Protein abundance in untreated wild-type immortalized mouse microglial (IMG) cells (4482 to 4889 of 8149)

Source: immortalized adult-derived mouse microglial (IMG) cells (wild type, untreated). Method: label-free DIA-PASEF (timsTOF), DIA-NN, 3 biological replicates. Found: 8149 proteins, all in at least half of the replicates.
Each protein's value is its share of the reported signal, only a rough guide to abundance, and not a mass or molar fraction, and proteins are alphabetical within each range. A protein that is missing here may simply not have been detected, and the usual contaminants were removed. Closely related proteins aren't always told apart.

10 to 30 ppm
symbol,description
5031439G07Rik,RIKEN cDNA 5031439G07 gene
Aagab,Alpha- and gamma-adaptin-binding protein p34
Aasdh,Beta-alanine-activating enzyme
Aasdhppt,L-aminoadipate-semialdehyde dehydrogenase-phosphopantetheinyl transferase
Abcb10,"ATP-binding cassette sub-family B member 10, mitochondrial"
Abcb11,Bile salt export pump
Acad11,Acyl-CoA dehydrogenase family member 11
Acsf3,"Malonate--CoA ligase ACSF3, mitochondrial"
Actr3b,Actin-related protein 3B
Actr5,Actin-related protein 5
Adam8,Disintegrin and metalloproteinase domain-containing protein 8
Adap1,ArfGAP with dual PH domains 1
Adhfe1,"Hydroxyacid-oxoacid transhydrogenase, mitochondrial"
Afg1l,AFG1-like ATPase
Ak5,Adenylate kinase isoenzyme 5
Akap8l,A-kinase anchor protein 8-like
Alg1,Chitobiosyldiphosphodolichol beta-mannosyltransferase
Alg6,"Dolichyl pyrophosphate Man9GlcNAc2 alpha-1,3-glucosyltransferase"
Ampd3,AMP deaminase 3
Ankrd28,Serine/threonine-protein phosphatase 6 regulatory ankyrin repeat subunit A
Ano10,Anoctamin-10
Aph1a,Gamma-secretase subunit APH-1A
Apobec1,C->U-editing enzyme APOBEC-1
Appl2,DCC-interacting protein 13-beta
Arhgap15,Rho GTPase-activating protein 15
Arhgap6,Rho GTPase-activating protein 6
Arhgef10l,Rho guanine nucleotide exchange factor 10-like protein
Arl6ip4,ADP-ribosylation factor-like protein 6-interacting protein 4
Armh3,Armadillo-like helical domain-containing protein 3
Asf1a,Histone chaperone ASF1A
Atad2,ATPase family AAA domain-containing protein 2
Atf2,Cyclic AMP-dependent transcription factor ATF-2
Atf7ip,Activating transcription factor 7-interacting protein 1
Atg2b,Autophagy-related protein 2 homolog B
Atm,Serine-protein kinase ATM
Atp13a2,Polyamine-transporting ATPase 13A2
Atp2c1,Calcium-transporting ATPase type 2C member 1
Atp8b4,Phospholipid-transporting ATPase
Auh,"Methylglutaconyl-CoA hydratase, mitochondrial"
Aurkb,Aurora kinase B
Bahcc1,BAH and coiled-coil domain-containing protein 1
Banp,Protein BANP
Bap1,Ubiquitin carboxyl-terminal hydrolase BAP1
Bbx,HMG box transcription factor BBX
Becn1,Beclin-1
Bicd2,Protein bicaudal D homolog 2
Bloc1s3,Biogenesis of lysosome-related organelles complex 1 subunit 3
Blzf1,Golgin-45
Borcs5,BLOC-1-related complex subunit 5
Bpgm,Bisphosphoglycerate mutase
Brd1,Bromodomain-containing protein 1
Brip1,Fanconi anemia group J protein homolog
Btbd1,BTB/POZ domain-containing protein 1
Bud13,BUD13 homolog
C1galt1,Glycoprotein-N-acetylgalactosamine 3-beta-galactosyltransferase 1
C2cd5,C2 domain-containing protein 5
C4b,Complement C4-B
Cactin,Splicing factor Cactin
Capn5,Calpain-5
Ccdc88a,Girdin
Ccm2,Cerebral cavernous malformations protein 2 homolog
Ccnd1,G1/S-specific cyclin-D1
Cd36,Platelet glycoprotein 4
Cds2,Phosphatidate cytidylyltransferase 2
Cep43,Centrosomal protein 43
Cetn2,Centrin-2
Cgas,Cyclic GMP-AMP synthase
Chmp3,Charged multivesicular body protein 3
Ciao3,Cytosolic iron-sulfur assembly component 3
Cks1b,Cyclin-dependent kinases regulatory subunit 1
Clcc1,Chloride channel CLIC-like protein 1
Cmc2,COX assembly mitochondrial protein 2 homolog
Cog6,Conserved oligomeric Golgi complex subunit 6
Commd5,COMM domain-containing protein 5
Coq8b,"Atypical kinase COQ8B, mitochondrial"
Cox7a2l,"Cytochrome c oxidase subunit 7A2-like, mitochondrial"
Cpd,Carboxypeptidase D
Csf2ra,Granulocyte-macrophage colony-stimulating factor receptor subunit alpha
Ctdnep1,CTD nuclear envelope phosphatase 1
Cux1,Homeobox protein cut-like 1
Cwc25,Pre-mRNA-splicing factor CWC25 homolog
D8Ertd738e,Leydig cell tumor 10 kDa protein homolog
Dck,Deoxycytidine kinase
Dctpp1,dCTP pyrophosphatase 1
Ddhd2,Triacylglycerol hydrolase DDHD2
Dennd1a,DENN domain-containing protein 1A
Dennd4b,DENN domain-containing protein 4B
Dennd6a,Protein DENND6A
Deptor,DEP domain-containing mTOR-interacting protein
Desi1,Desumoylating isopeptidase 1
Dhrsx,Polyprenol dehydrogenase
Dip2c,Dip2c protein
Dlgap5,Disks large-associated protein 5
Dnmbp,Dynamin-binding protein
Dock1,Dedicator of cytokinesis protein 1
Dock5,Dedicator of cytokinesis protein 5
Dstyk,Dual serine/threonine and tyrosine protein kinase
Dusp22,Dual specificity protein phosphatase 22
Dusp7,Dual specificity protein phosphatase 7
Dync2i2,Cytoplasmic dynein 2 intermediate chain 2
Elp6,Elongator complex protein 6
Eml3,Echinoderm microtubule-associated protein-like 3
Ep400,E1A-binding protein p400
Epc2,Enhancer of polycomb homolog 2
Ercc2,General transcription and DNA repair factor IIH helicase subunit XPD
Ercc6,DNA excision repair protein ERCC-6
Evi2a,Protein EVI2A
Exo1,Exonuclease 1
Eya3,Protein phosphatase EYA3
Ezh2,Histone-lysine N-methyltransferase EZH2
Fadd,FAS-associated death domain protein
Fam120c,Constitutive coactivator of PPAR-gamma-like protein 2
Fastkd5,"FAST kinase domain-containing protein 5, mitochondrial"
Fbxo7,F-box only protein 7
Ferry3,FERRY endosomal RAB5 effector complex subunit 3
Flnc,Filamin-C
Gadd45gip1,Large ribosomal subunit protein mL64
Galnt6,Polypeptide N-acetylgalactosaminyltransferase 6
Gatb,"Glutamyl-tRNA(Gln) amidotransferase subunit B, mitochondrial"
Gcc1,GRIP and coiled-coil domain-containing protein 1
Gemin6,Gem-associated protein 6
Gen1,Flap endonuclease GEN homolog 1
Get1,Guided entry of tail-anchored proteins factor 1
Gle1,mRNA export factor GLE1
Glrx2,"Glutaredoxin-2, mitochondrial"
Gls2,"Glutaminase liver isoform, mitochondrial"
Gm5478,Predicted pseudogene 5478
Gnpat,Dihydroxyacetone phosphate acyltransferase
Gpam,"Glycerol-3-phosphate acyltransferase 1, mitochondrial"
Gpsm1,G-protein-signaling modulator 1
Gtf2a1,Transcription initiation factor IIA subunit 1
Gtf2h2,General transcription factor IIH subunit 2
Guk1,Guanylate kinase
Gvin1,Interferon-induced very large GTPase 1
Haus6,"HAUS augmin-like complex, subunit 6"
Hebp1,Heme-binding protein 1
Homer1,Homer protein homolog 1
Hps5,BLOC-2 complex member HPS5
Hs1bp3,HCLS1-binding protein 3
Htatsf1,17S U2 SnRNP complex component HTATSF1
Hycc2,Hyccin 2
Iba57,"Iron-sulfur cluster assembly factor IBA57, mitochondrial"
Ift140,Intraflagellar transport protein 140 homolog
Ikbkg,NF-kappa-B essential modulator
Impact,Protein IMPACT
Ino80b,INO80 complex subunit B
Ints10,Integrator complex subunit 10
Ints5,Integrator complex subunit 5
Ints8,Integrator complex subunit 8
Iqsec2,IQ motif and SEC7 domain-containing protein 2
Irgm1,Immunity-related GTPase family M protein 1
Irgq,Immunity-related GTPase family Q protein
Isca2,"Iron-sulfur cluster assembly 2 homolog, mitochondrial"
Isy1,Pre-mRNA-splicing factor ISY1 homolog
Kansl3,KAT8 regulatory NSL complex subunit 3
Kdm3a,Lysine-specific demethylase 3A
Kiaa2013,Uncharacterized protein KIAA2013
Kif1b,Kinesin-like protein KIF1B
Kif20b,Kinesin-like protein KIF20B
Kif22,Kinesin-like protein KIF22
Kin,DNA/RNA-binding protein KIN17
Klhl9,Kelch-like protein 9
Kmt2b,Histone-lysine N-methyltransferase 2B
L2hgdh,"L-2-hydroxyglutarate dehydrogenase, mitochondrial"
Lamtor4,Ragulator complex protein LAMTOR4
Leng8,Leukocyte receptor cluster member 8 homolog
Lmf1,Lipase maturation factor 1
Lonp2,"Lon protease homolog 2, peroxisomal"
Lrmda,Leucine-rich melanocyte differentiation-associated protein
Lrrc8a,Volume-regulated anion channel subunit LRRC8A
LRWD1,Leucine-rich repeat and WD repeat-containing protein 1
Malsu1,Mitochondrial assembly of ribosomal large subunit protein 1
Malt1,Mucosa-associated lymphoid tissue lymphoma translocation protein 1 homolog
Map2k7,Dual specificity mitogen-activated protein kinase kinase 7
Map6,Microtubule-associated protein 6
Mars2,"Methionine--tRNA ligase, mitochondrial"
Mcl1,Induced myeloid leukemia cell differentiation protein Mcl-1 homolog
Mdp1,Magnesium-dependent phosphatase 1
Med17,Mediator of RNA polymerase II transcription subunit 17
Med23,Mediator of RNA polymerase II transcription subunit 23
Med25,Mediator of RNA polymerase II transcription subunit 25
Metap1d,"Methionine aminopeptidase 1D, mitochondrial"
Mettl3,N(6)-adenosine-methyltransferase catalytic subunit METTL3
Mfsd12,Major facilitator superfamily domain-containing protein 12
Mfsd5,Molybdate-anion transporter
Mgat1,"Alpha-1,3-mannosyl-glycoprotein 2-beta-N-acetylglucosaminyltransferase"
Mia2,Melanoma inhibitory activity protein 2
Mib1,E3 ubiquitin-protein ligase MIB1
Mindy2,Ubiquitin carboxyl-terminal hydrolase MINDY-2
Minpp1,Multiple inositol polyphosphate phosphatase 1
Mlf2,Myeloid leukemia factor 2
Mmab,Corrinoid adenosyltransferase MMAB
Mmtag2,Multiple myeloma tumor-associated protein 2 homolog
Mon1b,Vacuolar fusion protein MON1 homolog B
Mphosph8,M-phase phosphoprotein 8
Mrpl35,Large ribosomal subunit protein bL35m
Mrpl43,Large ribosomal subunit protein mL43
Mrpl54,Large ribosomal subunit protein mL54
Mrps14,Small ribosomal subunit protein uS14m
Mta3,Metastasis-associated protein MTA3
Mtfr1,Mitochondrial fission regulator 1
Mto1,"5-taurinomethyluridine-[tRNA] synthase subunit MTO1, mitochondrial"
Mycbp2,E3 ubiquitin-protein ligase MYCBP2
Naa80,N-alpha-acetyltransferase 80
Nacc1,Nucleus accumbens-associated protein 1
Nanp,N-acylneuraminate-9-phosphatase
Narf,Nuclear prelamin A recognition factor
Nat2,Arylamine N-acetyltransferase 2
Naxd,ATP-dependent (S)-NAD(P)H-hydrate dehydratase
Ndufaf1,"Complex I intermediate-associated protein 30, mitochondrial"
Neb,Nebulin
Nedd1,Protein NEDD1
Nek4,Serine/threonine-protein kinase Nek4
Nf1,Neurofibromin
Nfil3,Nuclear factor interleukin-3-regulated protein
Nlrp1a,"NACHT, LRR and PYD domains-containing protein 1a"
Nme4,"Nucleoside diphosphate kinase, mitochondrial"
Nmi,N-myc-interactor
Nrp1,Neuropilin-1
Ntan1,Protein N-terminal asparagine amidohydrolase
Nubpl,Iron-sulfur cluster transfer protein NUBPL
Nudcd3,NudC domain-containing protein 3
Nudt16l1,Tudor-interacting repair regulator protein
Orc5,Origin recognition complex subunit 5
Oscp1,Protein OSCP1
Otulinl,Inactive ubiquitin thioesterase OTULINL
Pak1,Serine/threonine-protein kinase PAK 1
Pald1,Paladin
Pan3,PAN2-PAN3 deadenylation complex subunit Pan3
Pank3,Pantothenate kinase 3
Pcm1,Pericentriolar material 1 protein
Pde6d,"Retinal rod rhodopsin-sensitive cGMP 3',5'-cyclic phosphodiesterase subunit delta"
Pdpk1,3-phosphoinositide-dependent protein kinase 1
Pdpr,"Pyruvate dehydrogenase phosphatase regulatory subunit, mitochondrial"
Pex10,Peroxisome biogenesis factor 10
Pex19,Peroxisomal biogenesis factor 19
Pex5,Peroxisomal targeting signal 1 receptor
Phaf1,Phagosome assembly factor 1
Phf3,PHD finger protein 3
Phrf1,PHD and RING finger domain-containing protein 1
Pigb,"GPI alpha-1,2-mannosyltransferase 3"
Pik3cb,"Phosphatidylinositol 4,5-bisphosphate 3-kinase catalytic subunit beta isoform"
Pitpnc1,Cytoplasmic phosphatidylinositol transfer protein 1
Plcl2,Inactive phospholipase C-like protein 2
Plekha1,Pleckstrin homology domain-containing family A member 1
Plekhm2,Pleckstrin homology domain-containing family M member 2
Plk1,Serine/threonine-protein kinase PLK1
Plscr1,Phospholipid scramblase 1
Poc1a,POC1 centriolar protein homolog A
Pofut2,GDP-fucose protein O-fucosyltransferase 2
Polr3b,DNA-directed RNA polymerase III subunit RPC2
Polr3c,DNA-directed RNA polymerase III subunit RPC3
Pop5,Ribonuclease P/MRP protein subunit POP5
Ppp2r5b,Serine/threonine-protein phosphatase 2A 56 kDa regulatory subunit beta isoform
Ppp6r2,Serine/threonine-protein phosphatase 6 regulatory subunit 2
Prpf39,Pre-mRNA-processing factor 39
Ptges2,Prostaglandin E synthase 2
Ptgir,Prostacyclin receptor
Ptk2,Focal adhesion kinase 1
Pttg1ip,Pituitary tumor-transforming gene 1 protein-interacting protein
Q5XFZ0,UPF0711 protein C18orf21 homolog
Rab23,Ras-related protein Rab-23
Rab24,Ras-related protein Rab-24
Rab6b,Ras-related protein Rab-6B
Rabep2,Rab GTPase-binding effector protein 2
Rabl3,Rab-like protein 3
Ramac,RNA guanine-N7 methyltransferase activating subunit
Rapgef2,Rap guanine nucleotide exchange factor 2
Rapgef6,Rap guanine nucleotide exchange factor (GEF) 6
Rasgrp3,"RAS, guanyl-releasing protein 3"
Rassf2,Ras association domain-containing protein 2
Rbl1,Retinoblastoma-like protein 1
Rdh14,Retinol dehydrogenase 14
Reps1,RalBP1-associated Eps domain-containing protein 1
Retsat,"All-trans-retinol 13,14-reductase"
Rfx1,MHC class II regulatory factor RFX1
Rgs14,Regulator of G-protein signaling 14
Rhot2,Mitochondrial Rho GTPase 2
Ric1,Guanine nucleotide exchange factor subunit RIC1
Rint1,RAD50-interacting protein 1
Rmc1,Regulator of MON1-CCZ1 complex
Rnaset2a/Rnaset2b,Ribonuclease T2-A
Rnf115,E3 ubiquitin-protein ligase RNF115
Rnf13,E3 ubiquitin-protein ligase RNF13
Rnf14,E3 ubiquitin-protein ligase RNF14
Rnf214,RING finger protein 214
Rpp14,Ribonuclease P protein subunit p14
Rps6ka5,Ribosomal protein S6 kinase alpha-5
Rpusd4,"Pseudouridylate synthase RPUSD4, mitochondrial"
Rybp,RING1 and YY1-binding protein
S100a1,Protein S100-A1
S100a13,Protein S100-A13
Sacs,Sacsin
Scarb1,Scavenger receptor class B member 1
Scfd2,Sec1 family domain-containing protein 2
Scrn3,Secernin-3
Sec14l1,SEC14-like protein 1
Selenot,Thioredoxin reductase-like selenoprotein T
Sema4d,Semaphorin-4D
Septin10,Septin-10
Serhl,Serine hydrolase-like protein
Serpinb9,Leukocyte elastase inhibitor
Setd1a,Histone-lysine N-methyltransferase SETD1A
Sfswap,"Splicing factor, suppressor of white-apricot homolog"
Sft2d2,Vesicle transport protein SFT2B
Sgf29,SAGA-associated factor 29
Sh3pxd2a,SH3 and PX domain-containing protein 2A
Siae,Sialate O-acetylesterase
Sin3b,Paired amphipathic helix protein Sin3b
Sirt1,NAD-dependent protein deacetylase sirtuin-1
Slc11a1,Natural resistance-associated macrophage protein 1
Slc12a2,Solute carrier family 12 member 2
Slc27a1,Long-chain fatty acid transport protein 1
Slc38a7,Sodium-coupled neutral amino acid transporter 7
Slc44a1,Choline transporter-like protein 1
Slc9a1,Sodium/hydrogen exchanger 1
Slc9a6,Sodium/hydrogen exchanger 6
Slirp,"SRA stem-loop-interacting RNA-binding protein, mitochondrial"
Slu7,Pre-mRNA-splicing factor SLU7
Smap2,Stromal membrane-associated protein 2
Smc5,Structural maintenance of chromosomes protein 5
Smg1,Serine/threonine-protein kinase SMG1
Snx15,Sorting nexin-15
Snx20,Sorting nexin-20
Snx29,Sorting nexin-29
Sorbs1,Sorbin and SH3 domain-containing protein 1
Sp110,Sp110 nuclear body protein
Sp3,Transcription factor Sp3
Spast,Spastin
Sppl2a,Signal peptide peptidase-like 2A
Srfbp1,Serum response factor-binding protein 1
Srxn1,Sulfiredoxin-1
Stau1,Double-stranded RNA-binding protein Staufen homolog 1
Stx8,Syntaxin-8
Sumf1,Formylglycine-generating enzyme
Syf2,Pre-mRNA-splicing factor SYF2
Tacc3,Transforming acidic coiled-coil-containing protein 3
Tada2b,Transcriptional adapter
Taf10,Transcription initiation factor TFIID subunit 10
Taf6l,TAF6-like RNA polymerase II p300/CBP-associated factor-associated factor 65 kDa subunit 6L
Tanc1,Protein TANC1
Tbc1d10b,TBC1 domain family member 10B
Tdp1,Tyrosyl-DNA phosphodiesterase 1
Tdrd3,Tudor domain-containing protein 3
Tdrd7,Tudor domain-containing protein 7
Telo2,Telomere length regulation protein TEL2 homolog
Tex30,Testis-expressed protein 30
Tfeb,Transcription factor EB
Tgfb1,Transforming growth factor beta-1 proprotein
Them6,Protein THEM6
Thtpa,Thiamine-triphosphatase
Tmem131,Transmembrane protein 131
Tmem154,Transmembrane protein 154
Tmem68,DGAT1/2-independent enzyme synthesizing storage lipids
Tmod1,Tropomodulin-1
Tnfaip8,Tumor necrosis factor alpha-induced protein 8
Tnfrsf1b,Tumor necrosis factor receptor superfamily member 1B
Tnpo2,Transportin-2
Tnrc6b,Trinucleotide repeat-containing gene 6B protein
Trappc2l,Trafficking protein particle complex subunit 2-like protein
Trappc4,Trafficking protein particle complex subunit 4
Trim14,Tripartite motif-containing protein 14
Trim24,Transcription intermediary factor 1-alpha
Trim35,E3 ubiquitin-protein ligase TRIM35
Trip10,Cdc42-interacting protein 4
Trip11,Thyroid hormone receptor interactor 11
Trir,Telomerase RNA component interacting RNase
Trmo,tRNA (adenine(37)-N6)-methyltransferase
Trmt10a,tRNA methyltransferase 10 homolog A
Trps1,Zinc finger transcription factor Trps1
Tspan31,Tetraspanin-31
Tssc4,U5 small nuclear ribonucleoprotein TSSC4
Ttc13,Tetratricopeptide repeat domain 13
Ttc4,Tetratricopeptide repeat protein 4
Ttc7a,Tetratricopeptide repeat protein 7A
Ttl,Tubulin--tyrosine ligase
Tubgcp4,Gamma-tubulin complex component 4
Tvp23b,Golgi apparatus membrane protein TVP23 homolog B
Txndc15,Thioredoxin domain-containing protein 15
Uba7,Ubiquitin-like modifier-activating enzyme 7
Ubash3b,Ubiquitin-associated and SH3 domain-containing protein B
Ube2b,Ubiquitin-conjugating enzyme E2 B
Ube2c,Ubiquitin-conjugating enzyme E2 C
Uhrf2,E3 ubiquitin-protein ligase UHRF2
Uqcc1,Ubiquinol-cytochrome c reductase complex assembly factor 1
Uqcc2,Ubiquinol-cytochrome c reductase complex assembly factor 2
Urb1,Nucleolar pre-ribosomal-associated protein 1
Use1,Vesicle transport protein USE1
Usp46,Ubiquitin carboxyl-terminal hydrolase 46
Uvrag,UV radiation resistance-associated protein
Uxt,Protein UXT
Vars2,"Valine--tRNA ligase, mitochondrial"
Vps28,Vacuolar protein sorting-associated protein 28 homolog
Wls,Protein wntless homolog
Xiap,E3 ubiquitin-protein ligase XIAP
Xxylt1,Xyloside xylosyltransferase 1
Zbtb33,Transcriptional regulator Kaiso
Zcchc10,Zinc finger CCHC domain-containing protein 10
Zdhhc6,Palmitoyltransferase ZDHHC6
Zfand5,AN1-type zinc finger protein 5
Zfp444,Zinc finger protein 444
Zfp871,Zinc finger protein 871
Zfyve19,Abscission/NoCut checkpoint regulator
Zgpat,Zinc finger CCCH-type with G patch domain-containing protein
Zmym1,"Zinc finger, MYM domain-containing 1"
Znf598,E3 ubiquitin-protein ligase ZNF598
Znf654,Zinc finger protein 654
Zyx,Zyxin